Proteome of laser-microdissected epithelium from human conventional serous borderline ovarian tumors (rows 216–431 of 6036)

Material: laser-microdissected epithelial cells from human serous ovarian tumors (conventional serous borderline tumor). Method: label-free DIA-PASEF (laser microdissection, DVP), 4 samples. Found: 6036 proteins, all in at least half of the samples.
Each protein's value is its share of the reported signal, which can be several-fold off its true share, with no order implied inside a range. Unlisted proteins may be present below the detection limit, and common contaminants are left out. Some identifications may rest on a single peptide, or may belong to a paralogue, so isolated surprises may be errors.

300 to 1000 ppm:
symbol	accession
ABHD11	Q8NFV4
ABHD14B	Q96IU4
ACTN1	P12814
ACTR3	P61158
ADH5	P11766
AFG2B	Q9BVQ7
AGR3	Q8TD06
AIFM1	O95831
AK1	P00568
ALG13	Q9NP73
ALKBH7	Q9BT30
ALYREF	Q86V81
ANXA11	P50995
ANXA3	P12429
ANXA7	P20073
APRT	P07741
ARF4	P18085
ARPC4	P59998
ATP1A1	P05023
ATP2A2	P16615
ATP5F1C	P36542
ATP5PO	P48047
BDH2	Q9BUT1
CALR	P27797
CANX	P27824
CAPN2	P17655
CAPNS1	P04632
CAPZA2	P47755
CBR1	P16152
CCAR2	Q8N163
CCT2	P78371
CCT3	P49368
CCT4	P50991
CCT5	P48643
CCT6A	P40227
CCT7	Q99832
CCT8	P50990
CLU	P10909
COPA	P53621
COPB2	P35606
COX4I1	P13073
COX5A	P20674
COX5B	P10606
COX6C	P09669
CS	O75390
CSTB	P04080
CTNNB1	P35222
CTNND1	O60716
CTTN	Q14247
CYB5R1	Q9UHQ9
CYB5R3	P00387
DARS1	P14868
DDAH1	O94760
DDB1	Q16531
DDOST	P39656
DDX1	Q92499
DDX5	P17844
DHX15	O43143
DKC1	O60832
DLAT	P10515
DLD	P09622
DSP	P15924
ECHS1	P30084
EEF1D	P29692
EIF4A3	P38919
ELAVL1	Q15717
EPRS1	P07814
ETFB	P38117
EWSR1	Q01844
FBL	P22087
FLNA	P21333
FLNB	O75369
FLOT1	O75955
FUBP1	Q96AE4
FUS	P35637
GATD3	P0DPI2
GDI2	P50395
GLS2	Q9UI32
GLUD1	P00367
GNA13	Q14344
GNB2	P62879
GNG12	Q9UBI6
GOT2	P00505
GSS	P48637
GSTP1	P09211
H2AZ1/H2AZ2	P0C0S5
H2BC1	Q96A08
HAS1	Q92839
HBB	P68871
HK1	P19367
HMGN1	P05114
HNRNPA0	Q13151
HNRNPA3	P51991
HNRNPDL	O14979
HNRNPUL2	Q1KMD3
HSD17B10	Q99714
HSP90AB2P	Q58FF8
HSPA9	P38646
IDH1	O75874
IGHG1	P01857
ILF2	Q12905
ILF3	Q12906
IMPDH2	P12268
JUP	P14923
KATNAL2	Q8IYT4
KCTD12	Q96CX2
KHDRBS1	Q07666
KHSRP	Q92945
LASP1	Q14847
LMAN1	P49257
LYPLA1	O75608
MACROH2A2	Q9P0M6
MAL2	Q969L2
MGST2	Q99735
MIF	P14174
MUC5B	Q9HC84
MYH14	Q7Z406
NDUFC2	O95298
NIPSNAP2	O75323
NME1	P15531
NOP56	O00567
NOP58	Q9Y2X3
NUP93	Q8N1F7
NYAP1	Q6ZVC0
P4HB	P07237
PA2G4	Q9UQ80
PAFAH1B3	Q15102
PCBP2	Q15366
PDIA4	P13667
PDLIM1	O00151
PGRMC1	O00264
PKP2	Q99959
PPL	O60437
PRKCSH	P14314
PRKDC	P78527
PRMT1	Q99873
PRPF19	Q9UMS4
PSMA1	P25786
PSMA5	P28066
PSMB1	P20618
PSMB6	P28072
PSMC1	P62191
PTBP1	P26599
PYGB	P11216
RAB14	P61106
RAB1A	P62820
RAC1	P63000
RAD23B	P54727
RALY	Q9UKM9
RARS1	P54136
RBM14	Q96PK6
RBM39	Q14498
RBP1	P09455
RPL12	P30050
RPL19	P84098
RPL23	P62829
RPL27	P61353
RPL3	P39023
RPL30	P62888
RPL34	P49207
RPL35A	P18077
RPL4	P36578
RPL7A	P62424
RPLP0	P05388
RPN1	P04843
RPS11	P62280
RPS16	P62249
RPS2	P15880
RPS20	P60866
RPS3A	P61247
RPS7	P62081
RSL1D1	O76021
RUVBL1	Q9Y265
SARNP	P82979
SERPINB6	P35237
SET	Q01105
SF3B1	O75533
SHMT2	P34897
SLC25A3	Q00325
SMC1A	Q14683
SND1	Q7KZF4
SNRPD1	P62314
SNRPN	P63162
SNU13	P55769
SOD1	P00441
SORD	Q00796
SPTAN1	Q13813
SPTBN1	Q01082
SRSF2	Q01130
SRSF7	Q16629
SSB	P05455
SSBP1	Q04837
STT3A	P46977
SUMO1	P63165
TACSTD2	P09758
TBCC	Q15814
TCP1	P17987
THRAP3	Q9Y2W1
TMED10	P49755
TMED4	Q7Z7H5
TMED9	Q9BVK6
TMEM109	Q9BVC6
TPM1	P09493
TPM2	P07951
TRA2B	P62995
U2AF1	Q01081
UBE2N	P61088
UQCRC1	P31930
VAPA	Q9P0L0
VCL	P18206
VCP	P55072
VDAC1	P21796
VDAC2	P45880
WDR1	O75083
YWHAG	P61981
ZNF185	O15231